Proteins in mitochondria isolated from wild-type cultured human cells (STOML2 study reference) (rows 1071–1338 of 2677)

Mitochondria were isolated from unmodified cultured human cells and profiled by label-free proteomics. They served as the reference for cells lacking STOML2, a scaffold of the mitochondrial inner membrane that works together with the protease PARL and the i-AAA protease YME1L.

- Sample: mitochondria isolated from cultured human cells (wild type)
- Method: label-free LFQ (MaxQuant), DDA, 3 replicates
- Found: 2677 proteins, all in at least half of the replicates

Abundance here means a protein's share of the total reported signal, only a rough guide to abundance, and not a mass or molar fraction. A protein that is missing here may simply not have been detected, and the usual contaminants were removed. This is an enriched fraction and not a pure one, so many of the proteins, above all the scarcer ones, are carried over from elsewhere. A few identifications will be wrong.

| gene | protein id | share (ppm) | detected in | known location |
| --- | --- | --- | --- | --- |
| MRPL28 | Q13084 | 110 | 3/3 | mitochondrion |
| EPS15L1 | Q9UBC2 | 110 | 3/3 | cell membrane and nucleus |
| NACA | Q13765 | 110 | 3/3 | cytoplasm and nucleus |
| SLC38A1 | Q9H2H9 | 110 | 3/3 | cell membrane |
| NDUFB1 | O75438 | 110 | 3/3 | mitochondrion |
| ENPP1 | P22413 | 110 | 3/3 | cell membrane and basolateral cell membrane |
| UBTF | P17480 | 110 | 3/3 | nucleus and nucleolus |
| STIM1 | Q13586 | 110 | 3/3 | cell membrane and endoplasmic reticulum |
| DHX15 | O43143 | 110 | 3/3 | nucleus and nucleolus |
| COX20 | Q5RI15 | 110 | 3/3 | mitochondrion |
| NTPCR | Q9BSD7 | 110 | 3/3 |  |
| GNAI3 | P08754 | 110 | 3/3 | cytoplasm and cell membrane |
| NDUFAF3 | Q9BU61 | 110 | 3/3 | nucleus and mitochondrion |
| STXBP3 | O00186 | 110 | 3/3 | cytoplasm and cytosol |
| CTPS1 | P17812 | 110 | 3/3 | cytoplasm and cytosol |
| LARS1 | Q9P2J5 | 110 | 3/3 | cytoplasm |
| FEN1 | P39748 | 110 | 3/3 | nucleus and nucleolus |
| SLC25A12 | O75746 | 110 | 3/3 | mitochondrion |
| SNU13 | P55769 | 110 | 3/3 | nucleus and nucleolus |
| TMEM65 | Q6PI78 | 110 | 3/3 | cell membrane and mitochondrion |
| BAX | Q07812 | 110 | 3/3 | mitochondrion and cytoplasm |
| KLC1 | Q07866 | 110 | 3/3 | cell projection and growth cone |
| COQ5 | Q5HYK3 | 110 | 3/3 | mitochondrion |
| CTTN | Q14247 | 110 | 3/3 | cytoplasm and cytoskeleton |
| DDX1 | Q92499 | 110 | 3/3 | nucleus and cytoplasm |
| MECR | Q9BV79 | 110 | 3/3 | mitochondrion and cytoplasm |
| SDF4 | Q9BRK5 | 110 | 3/3 | Golgi and cytoplasm |
| ARF6 | P62330 | 110 | 3/3 | cytoplasm and cytosol |
| GNA11 | P29992 | 110 | 3/3 | cell membrane and cytoplasm |
| DAZAP1 | Q96EP5 | 110 | 3/3 | cytoplasm and nucleus |
| EIF3I | Q13347 | 100 | 3/3 | cytoplasm |
| OSBP | P22059 | 100 | 3/3 | cytoplasm and cytosol |
| PNN | Q9H307 | 100 | 3/3 | nucleus and cell junction |
| FARP1 | Q9Y4F1 | 100 | 3/3 | cell membrane and synapse |
| TM9SF4 | Q92544 | 100 | 3/3 | membrane and Golgi |
| CALD1 | Q05682 | 100 | 3/3 | cytoplasm and cytoskeleton |
| FKBP1A | P62942 | 100 | 3/3 | cytoplasm and cytosol |
| CYP51A1 | Q16850 | 100 | 3/3 | endoplasmic reticulum and microsome membrane |
| CYFIP1 | Q7L576 | 100 | 3/3 | cytoplasm and perinuclear region |
| MRPL35 | Q9NZE8 | 100 | 3/3 | mitochondrion |
| TNPO1 | Q92973 | 100 | 3/3 | cytoplasm and nucleus |
| ANP32B | Q92688 | 100 | 3/3 | nucleus and cytoplasm |
| GCSH | P23434 | 100 | 3/3 | mitochondrion |
| CDK5RAP3 | Q96JB5 | 100 | 3/3 | endoplasmic reticulum and cytoplasm |
| RDH11 | Q8TC12 | 100 | 3/3 | endoplasmic reticulum |
| HLA-C | P10321 | 100 | 3/3 | cell membrane and endoplasmic reticulum |
| SKP1 | P63208 | 100 | 3/3 |  |
| CHCHD6 | Q9BRQ6 | 100 | 3/3 | mitochondrion |
| NDUFA6 | P56556 | 100 | 3/3 | mitochondrion |
| L2HGDH | Q9H9P8 | 100 | 3/3 | mitochondrion |
| TAOK1 | Q7L7X3 | 100 | 3/3 | cytoplasm |
| PCNA | P12004 | 100 | 3/3 | nucleus |
| TM9SF2 | Q99805 | 100 | 3/3 | endosome membrane and Golgi |
| SSRP1 | Q08945 | 100 | 3/3 | nucleus and nucleolus |
| CLIC4 | Q9Y696 | 100 | 3/3 | cytoplasm and cytoskeleton |
| EIF3E | P60228 | 100 | 3/3 | cytoplasm and nucleus |
| PCM1 | Q15154 | 100 | 3/3 | cytoplasm and cytoskeleton |
| LGMN | Q99538 | 100 | 3/3 | lysosome |
| CSK | P41240 | 100 | 3/3 | cytoplasm and cell membrane |
| ERMP1 | Q7Z2K6 | 100 | 3/3 | endoplasmic reticulum |
| ACSF3 | Q4G176 | 100 | 3/3 | mitochondrion |
| NUP62 | P37198 | 100 | 3/3 | nucleus and nuclear pore complex |
| SEPTIN9 | Q9UHD8 | 100 | 3/3 | cytoplasm and cytoskeleton |
| LRRC47 | Q8N1G4 | 100 | 3/3 |  |
| PTPN13 | Q12923 | 100 | 3/3 | cytoplasm and cytoskeleton |
| RPS16 | P62249 | 100 | 3/3 | cytoplasm and nucleus |
| HMOX2 | P30519 | 99 | 3/3 | microsome membrane and endoplasmic reticulum |
| MAIP1 | Q8WWC4 | 99 | 3/3 | mitochondrion |
| LPCAT1 | Q8NF37 | 99 | 3/3 | endoplasmic reticulum and Golgi |
| LRP2 | P98164 | 99 | 3/3 | apical cell membrane and endosome lumen |
| ROCK1 | Q13464 | 99 | 3/3 | cytoplasm and cytoskeleton |
| CLPTM1L | Q96KA5 | 99 | 3/3 | endoplasmic reticulum |
| S100A10 | P60903 | 99 | 3/3 |  |
| TIMM21 | Q9BVV7 | 99 | 3/3 | mitochondrion |
| BAZ1B | Q9UIG0 | 99 | 3/3 | nucleus |
| CLINT1 | Q14677 | 99 | 3/3 | cytoplasm and perinuclear region |
| RAB9A | P51151 | 98 | 3/3 | cell membrane and endoplasmic reticulum |
| PREB | Q9HCU5 | 98 | 3/3 | endoplasmic reticulum and nucleus |
| CBX5 | P45973 | 98 | 3/3 | nucleus and chromosome |
| NUP35 | Q8NFH5 | 98 | 3/3 | nucleus and nuclear pore complex |
| STT3B | Q8TCJ2 | 98 | 3/3 | endoplasmic reticulum |
| DEK | P35659 | 98 | 3/3 | nucleus |
| SPTBN4 | Q9H254 | 98 | 3/3 | cytoplasm and cytoskeleton |
| MRPS18C | Q9Y3D5 | 98 | 3/3 | mitochondrion |
| SMARCA5 | O60264 | 98 | 3/3 | nucleus and chromosome |
| LAMTOR1 | Q6IAA8 | 97 | 3/3 | lysosome and late endosome membrane |
| PRPS1 | P60891 | 97 | 3/3 |  |
| IDI1 | Q13907 | 97 | 3/3 | peroxisome |
| TMX3 | Q96JJ7 | 97 | 3/3 | endoplasmic reticulum |
| LSR | Q86X29 | 97 | 3/3 | cell membrane and cell junction |
| SCAMP1 | O15126 | 97 | 3/3 | Golgi and recycling endosome membrane |
| TCOF1 | Q13428 | 97 | 3/3 | nucleus and nucleolus |
| FKBP11 | Q9NYL4 | 96 | 3/3 | membrane |
| PTRH2 | Q9Y3E5 | 96 | 3/3 | mitochondrion |
| PCYOX1 | Q9UHG3 | 96 | 3/3 | lysosome |
| GTPBP10 | A4D1E9 | 96 | 3/3 | nucleus and nucleolus |
| UBE2I | P63279 | 96 | 3/3 | nucleus and cytoplasm |
| PDE12 | Q6L8Q7 | 96 | 3/3 | mitochondrion |
| GSTK1 | Q9Y2Q3 | 95 | 3/3 | peroxisome |
| NCSTN | Q92542 | 95 | 3/3 | membrane and cytoplasmic vesicle membrane |
| BRI3BP | Q8WY22 | 95 | 3/3 | mitochondrion |
| NECTIN2 | Q92692 | 95 | 3/3 | cell membrane |
| PSMA5 | P28066 | 95 | 3/3 | cytoplasm and nucleus |
| AAAS | Q9NRG9 | 94 | 3/3 | nucleus and nuclear pore complex |
| GNPAT | O15228 | 94 | 3/3 | peroxisome |
| MGST3 | O14880 | 94 | 3/3 | mitochondrion |
| COX7A2L | O14548 | 94 | 3/3 | mitochondrion |
| ENAH | Q8N8S7 | 94 | 3/3 | cytoplasm and cytoskeleton |
| LRRC1 | Q9BTT6 | 94 | 3/3 | cytoplasm and membrane |
| HTRA2 | O43464 | 94 | 3/3 | mitochondrion and endoplasmic reticulum |
| PDF | Q9HBH1 | 93 | 3/3 | mitochondrion |
| SNRPD2 | P62316 | 93 | 3/3 | cytoplasm and cytosol |
| LGALS3 | P17931 | 93 | 3/3 | cytoplasm and nucleus |
| P3H1 | Q32P28 | 93 | 3/3 | endoplasmic reticulum and secreted |
| HMGA1 | P17096 | 93 | 3/3 | nucleus and chromosome |
| B4GAT1 | O43505 | 92 | 3/3 | Golgi |
| SPTLC1 | O15269 | 92 | 3/3 | endoplasmic reticulum |
| ATAD3B | Q5T9A4 | 92 | 3/3 | mitochondrion |
| PLBD2 | Q8NHP8 | 92 | 3/3 | lysosome |
| HAX1 | O00165 | 92 | 3/3 | mitochondrion and endoplasmic reticulum |
| SRSF3 | P84103 | 91 | 3/3 | nucleus and cytoplasm |
| EHD4 | Q9H223 | 91 | 3/3 | early endosome membrane and recycling endosome membrane |
| MRPL18 | Q9H0U6 | 91 | 3/3 | mitochondrion |
| UBE2D3/UBE2D2 | P61077 | 91 | 3/3 | cell membrane and endosome membrane |
| HSCB | Q8IWL3 | 91 | 3/3 | cytoplasm and mitochondrion |
| M6PR | P20645 | 91 | 3/3 | lysosome |
| UBE2L3/UBE2L5 | P68036 | 91 | 3/3 | nucleus and cytoplasm |
| LACTB2 | Q53H82 | 91 | 3/3 | mitochondrion |
| YBX3 | P16989 | 91 | 3/3 | cytoplasm and nucleus |
| PODXL | O00592 | 90 | 3/3 | apical cell membrane and cell projection |
| MRPL22 | Q9NWU5 | 90 | 3/3 | mitochondrion |
| MRS2 | Q9HD23 | 90 | 3/3 | mitochondrion |
| TMEM33 | P57088 | 90 | 3/3 | endoplasmic reticulum and melanosome |
| SMC4 | Q9NTJ3 | 90 | 3/3 | nucleus and cytoplasm |
| MRPL57 | Q9BQC6 | 90 | 3/3 | mitochondrion |
| MAVS | Q7Z434 | 90 | 3/3 | mitochondrion and peroxisome |
| NOP56 | O00567 | 90 | 3/3 | nucleus and nucleolus |
| CSDE1 | O75534 | 90 | 3/3 | cytoplasm and stress granule |
| SMARCA4 | P51532 | 90 | 3/3 | nucleus |
| NARS1 | O43776 | 90 | 3/3 | cytoplasm |
| KDELR1/KDELR2 | P24390 | 90 | 3/3 | Golgi and cytoplasmic vesicle |
| TOP2B | Q02880 | 90 | 3/3 | nucleus and nucleolus |
| ABCC4 | O15439 | 89 | 3/3 | basolateral cell membrane and apical cell membrane |
| SNRNP70 | P08621 | 89 | 3/3 | nucleus and nucleoplasm |
| COA4 | Q9NYJ1 | 89 | 3/3 | mitochondrion |
| RPUSD3 | Q6P087 | 89 | 3/3 | mitochondrion |
| GFM2 | Q969S9 | 89 | 3/3 | mitochondrion |
| CLIC1 | O00299 | 88 | 3/3 | nucleus and cytoplasm |
| ACTR1A | P61163 | 88 | 3/3 | cytoplasm and cytoskeleton |
| ELAC2 | Q9BQ52 | 88 | 3/3 | mitochondrion and nucleus |
| FUCA2 | Q9BTY2 | 88 | 3/3 | secreted |
| RPL21 | P46778 | 88 | 3/3 | cytoplasm and cytosol |
| PPP2CA/PPP2CB | P67775 | 87 | 3/3 | cytoplasm and nucleus |
| DDRGK1 | Q96HY6 | 87 | 3/3 | endoplasmic reticulum |
| GCAT | O75600 | 87 | 3/3 | mitochondrion and nucleus |
| NME4 | O00746 | 87 | 3/3 | mitochondrion |
| SRSF4/SRSF6 | Q08170 | 87 | 3/3 | nucleus |
| LAMB1 | P07942 | 87 | 3/3 | secreted and extracellular space |
| SMIM12 | Q96EX1 | 87 | 3/3 | membrane |
| MT-ND4 | P03905 | 87 | 3/3 | mitochondrion |
| SYNJ2BP | P57105 | 87 | 3/3 | mitochondrion |
| NDUFS4 | O43181 | 86 | 3/3 | mitochondrion |
| PNP | P00491 | 86 | 3/3 | cytoplasm |
| NT5C3A | Q9H0P0 | 86 | 3/3 | cytoplasm and endoplasmic reticulum |
| NHERF1 | O14745 | 86 | 3/3 | cytoplasm and apical cell membrane |
| SEC23A | Q15436 | 86 | 3/3 | cytoplasmic vesicle and copii-coated vesicle membrane |
| ADPGK | Q9BRR6 | 86 | 3/3 | secreted |
| PDCD5 | O14737 | 86 | 3/3 |  |
| MRPS33 | Q9Y291 | 86 | 3/3 | mitochondrion |
| SF3B3 | Q15393 | 86 | 3/3 | nucleus |
| DAG1 | Q14118 | 85 | 3/3 | secreted and extracellular space |
| RAP2C | Q9Y3L5 | 85 | 3/3 | cytoplasm and recycling endosome membrane |
| SNRPC | P09234 | 85 | 3/3 | nucleus |
| RPL13A/RPL13AP3 | P40429 | 85 | 2/3 | cytoplasm |
| PTPMT1 | Q8WUK0 | 85 | 3/3 | mitochondrion |
| NOP58 | Q9Y2X3 | 85 | 3/3 | nucleus and nucleolus |
| DCTN2 | Q13561 | 84 | 3/3 | cytoplasm and cytoskeleton |
| SCCPDH | Q8NBX0 | 84 | 3/3 |  |
| H2AC1/H2AX | Q96QV6 | 84 | 3/3 | nucleus and chromosome |
| MTFP1 | Q9UDX5 | 84 | 3/3 | mitochondrion |
| ACSF2 | Q96CM8 | 84 | 3/3 | mitochondrion |
| RALA | P11233 | 84 | 3/3 | cell membrane and cleavage furrow |
| NUP54 | Q7Z3B4 | 84 | 3/3 | nucleus and nuclear pore complex |
| DNM1L | O00429 | 84 | 3/3 | cytoplasm and cytosol |
| MTCH1 | Q9NZJ7 | 84 | 3/3 | mitochondrion |
| EPCAM | P16422 | 84 | 3/3 | lateral cell membrane and cell junction |
| ALG5 | Q9Y673 | 84 | 3/3 | endoplasmic reticulum |
| NCKAP1 | Q9Y2A7 | 83 | 3/3 | cell membrane and cell projection |
| RACGAP1 | Q9H0H5 | 83 | 3/3 | nucleus and cytoplasm |
| SNX2 | O60749 | 83 | 3/3 | early endosome membrane and cell projection |
| SEPTIN11 | Q9NVA2 | 83 | 3/3 | cytoplasm and cytoskeleton |
| LCP1 | P13796 | 83 | 3/3 | cytoplasm and cytoskeleton |
| SLC30A9 | Q6PML9 | 82 | 3/3 | mitochondrion and nucleus |
| FBL | P22087 | 82 | 3/3 | nucleus and nucleolus |
| UGGT1 | Q9NYU2 | 82 | 3/3 | endoplasmic reticulum |
| ATP6V1E1 | P36543 | 82 | 3/3 | apical cell membrane and cytoplasmic vesicle |
| MRPL40 | Q9NQ50 | 82 | 3/3 | mitochondrion |
| WARS2 | Q9UGM6 | 82 | 3/3 | mitochondrion |
| ELMOD2 | Q8IZ81 | 82 | 3/3 |  |
| FUBP3 | Q96I24 | 82 | 3/3 | nucleus |
| TPT1 | P13693 | 81 | 3/3 | cytoplasm |
| STRAP | Q9Y3F4 | 81 | 3/3 | cytoplasm and nucleus |
| MPZL1 | O95297 | 81 | 3/3 | membrane |
| MCM5 | P33992 | 81 | 3/3 | nucleus and chromosome |
| ST13/ST13P5 | P50502 | 81 | 3/3 | cytoplasm |
| LIG3 | P49916 | 81 | 3/3 | mitochondrion and nucleus |
| BAG2 | O95816 | 81 | 3/3 |  |
| CHORDC1 | Q9UHD1 | 81 | 3/3 |  |
| JPT2 | Q9H910 | 81 | 3/3 | cytoplasm and nucleus |
| TMEM126A | Q9H061 | 81 | 3/3 | mitochondrion |
| ARMC10 | Q8N2F6 | 80 | 3/3 | endoplasmic reticulum and mitochondrion |
| PEX14 | O75381 | 80 | 3/3 | peroxisome |
| SMCHD1 | A6NHR9 | 80 | 3/3 | chromosome |
| FERMT2 | Q96AC1 | 80 | 3/3 | cytoplasm and cell cortex |
| MRE11 | P49959 | 80 | 3/3 | nucleus and chromosome |
| PDK3 | Q15120 | 79 | 3/3 | mitochondrion |
| DDAH1 | O94760 | 79 | 3/3 |  |
| MRPL55 | Q7Z7F7 | 79 | 3/3 | mitochondrion |
| DUT | P33316 | 79 | 3/3 | nucleus and mitochondrion |
| NUP133 | Q8WUM0 | 79 | 3/3 | nucleus and nuclear pore complex |
| TNFRSF10B | O14763 | 79 | 3/3 | membrane |
| SNTB2 | Q13425 | 79 | 3/3 | membrane and cytoplasmic vesicle |
| EMC8 | O43402 | 79 | 3/3 | endoplasmic reticulum |
| ATP6V0D1 | P61421 | 78 | 3/3 | membrane and lysosome |
| NT5DC3 | Q86UY8 | 78 | 3/3 |  |
| SNRPA | P09012 | 78 | 3/3 | nucleus |
| GALNT7 | Q86SF2 | 78 | 3/3 | Golgi |
| LCLAT1 | Q6UWP7 | 78 | 3/3 | endoplasmic reticulum |
| ISOC2 | Q96AB3 | 77 | 2/3 | cytoplasm and nucleus |
| RPS15 | P62841 | 77 | 3/3 | cytoplasm |
| NENF | Q9UMX5 | 77 | 3/3 | secreted and extracellular space |
| SLC7A1 | P30825 | 76 | 3/3 | cell membrane |
| ZC3HAV1 | Q7Z2W4 | 76 | 3/3 | cytoplasm and nucleus |
| NSUN4 | Q96CB9 | 76 | 3/3 | mitochondrion |
| CHID1 | Q9BWS9 | 76 | 3/3 | secreted and lysosome |
| TNIK | Q9UKE5 | 76 | 3/3 | nucleus and cytoplasm |
| HGS | O14964 | 76 | 3/3 | cytoplasm and early endosome membrane |
| CERS2 | Q96G23 | 76 | 3/3 | endoplasmic reticulum |
| MRPS21 | P82921 | 76 | 3/3 | mitochondrion |
| RPL35 | P42766 | 76 | 3/3 | cytoplasm |
| SLC7A5 | Q01650 | 75 | 3/3 | apical cell membrane and cell membrane |
| TOR1AIP1 | Q5JTV8 | 75 | 3/3 | nucleus |
| STX17 | P56962 | 75 | 3/3 | endoplasmic reticulum and smooth endoplasmic reticulum membrane |
| SCPEP1 | Q9HB40 | 75 | 3/3 | secreted |
| MRPL34 | Q9BQ48 | 75 | 3/3 | mitochondrion |
| SMC2 | O95347 | 75 | 3/3 | nucleus and cytoplasm |
| DDX28 | Q9NUL7 | 75 | 3/3 | nucleus and mitochondrion |
| TMED5 | Q9Y3A6 | 75 | 3/3 | endoplasmic reticulum and Golgi |
| DPYSL2 | Q16555 | 75 | 3/3 | cytoplasm and cytosol |
| APP | P05067 | 75 | 3/3 | cell membrane and membrane |
| TRABD | Q9H4I3 | 75 | 3/3 |  |
| GATB | O75879 | 75 | 3/3 | mitochondrion |
| EFNB1 | P98172 | 74 | 3/3 | cell membrane and membrane raft |
| HCFC1 | P51610 | 74 | 3/3 | cytoplasm and nucleus |
| MRPS24 | Q96EL2 | 74 | 3/3 | mitochondrion |
| SPG7 | Q9UQ90 | 74 | 3/3 | mitochondrion |
| GBA1 | P04062 | 74 | 3/3 | lysosome |
| IMPDH2 | P12268 | 74 | 3/3 | cytoplasm and nucleus |
| SF3A3 | Q12874 | 74 | 3/3 | nucleus |
| MDH1 | P40925 | 74 | 3/3 | cytoplasm and cytosol |
| GSTO1 | P78417 | 74 | 3/3 | cytoplasm and cytosol |
| GLRX3 | O76003 | 74 | 3/3 | cytoplasm and cytosol |
| CD55 | P08174 | 74 | 3/3 | cell membrane and secreted |
| YWHAH | Q04917 | 74 | 3/3 |  |
| ATXN2L | Q8WWM7 | 73 | 3/3 | membrane and cytoplasm |
| MAN2B1 | O00754 | 73 | 3/3 | lysosome |
| RPA2 | P15927 | 73 | 3/3 | nucleus and pml body |
| ZNF326 | Q5BKZ1 | 73 | 3/3 | nucleus |